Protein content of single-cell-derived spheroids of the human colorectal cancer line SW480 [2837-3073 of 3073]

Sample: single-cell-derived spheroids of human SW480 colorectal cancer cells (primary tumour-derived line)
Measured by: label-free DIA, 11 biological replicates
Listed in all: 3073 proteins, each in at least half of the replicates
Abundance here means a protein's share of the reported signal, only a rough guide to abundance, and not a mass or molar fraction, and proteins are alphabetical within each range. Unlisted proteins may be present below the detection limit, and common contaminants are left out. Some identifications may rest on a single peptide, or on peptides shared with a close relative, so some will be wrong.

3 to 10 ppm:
AAAS
ACAD10
ACBD7
ACOT8
ACP6
AKAP1
ALDH5A1
ANAPC7
ANKRD17
ANO6
AP3S1
ARID1A
ARMC6
ARPC1A
ASF1B
ASPH
ATG16L1
ATL1
BCAT2
BORCS5
BRI3BP
BSDC1
C5orf22
CA9
CANT1
CASP6
CD151
CDK9
CEBPZ
CFI
CFL2
CHCHD4
CHID1
CIAO1
CLIP2
COG1
CRAT
DBT
DCTD
DCUN1D4
DDX41
DDX50
DDX52
DHX16
DIMT1
DNAJB12
DNAJC10
DNAJC13
DNAJC17
DNTTIP2
DRAP1
DUSP12
ECSIT
EEFSEC
EIF1AD
EIF2B4
EIPR1
ELMOD2
ENPP4
ENTPD8
EPM2AIP1
EXOC2
EXOC6
EXOSC5
EXOSC9
F11R
FAM98C
FASTKD5
FDX2
FERMT2
FMC1
FOXP4
GABARAP
GAK
GALE
GALNT2
GCDH
GM2A
GTPBP1
HACD2
HAUS1
HAUS6
HLCS
IFT46
ILVBL
INPP1
ITPRID2
KCMF1
LIMS1
LSG1
MAD1L1
MAD2L1
MAGED1
MALSU1
MAPK13
MCCC1
MCFD2
MCMBP
ME2
MED22
MIA3
MMP24OS
MPG
MRM3
MRPL14
MRPL15
MRPL48
MSRA
MT-CO3
MYO15B
MYO1D
MZT2B
NCBP3
NDUFAF3
NDUFAF4
NDUFB5
NDUFS5
NKD1
NOL3
NOL9
NTPCR
NUDT16
NUP58
PAIP2
PBLD
PBRM1
PEX3
PHAX
PIK3C2A
PLXNB2
PNPLA4
POLR2J/POLR2J2/POLR2J3
PPM1B
PPM1F
PPP6R1
PRKRA
RAB5B
RABEPK
RBFOX2
RBM15
RBM19
RFC1
RING1
RMND5A
RNF40
ROBO1
RPF2
RPP40
RRS1
RUFY1
SCAF11
SEPTIN6
SFT2D2
SHC1/SHC2
SLC12A4
SLX9
SMAP2
SMARCAD1
SMIM11
SPATS2L
SPC24
SPOUT1
SRBD1
SRP19
STX16
STX18
STX6
SWAP70
TAF9/TAF9B
TASOR
TBC1D10B
TBPL1
TELO2
THNSL1
THOC1
THOC7
TIMELESS
TMBIM6
TMEM165
TNFRSF10B
TNPO2
TOMM20
TOR3A
TPX2
TRMT2A
TSEN34
TTYH3
TXNL4A
UBE3C
UBL5
USP19
USP28
USP9Y
UTP3
VAV2
VKORC1L1
VPS33A
WBP11
WDR4
WDR46
WWP2
XIAP
YBX3
YIPF5
YJU2
ZC3H11A
ZC3H14
ZCRB1
ZFYVE16
ZMYM2
ZMYM3
ZNF703
ZRANB2

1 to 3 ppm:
ANKRD52
AP4S1
AURKB
C1orf174
CHAF1B
CIP2A
CLN6
CNOT10
COX15
GABRA1
JAGN1
PDS5B
PRKCI
RAB9A
RLIG1
SDF2
SEH1L
SLC38A1
SMYD2
SQLE
STAT3
TMEM41B
TRAFD1
YEATS2